Title: Serpin family A member 1 (SERPINA1) in Felis catus

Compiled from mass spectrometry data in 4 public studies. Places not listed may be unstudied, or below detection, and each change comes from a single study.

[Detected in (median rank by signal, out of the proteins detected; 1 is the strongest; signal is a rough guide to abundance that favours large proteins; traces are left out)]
connective tissue  no. 31 of 1800 (1 study)
blood serum  no. 67 of 1600 (1 study)
urine  no. 28 of 200 (1 study)
adipose tissue  no. 94 of 350 (1 study)
heart  no. 230 of 530 (1 study)
skeletal muscle  no. 530 of 2100 (1 study)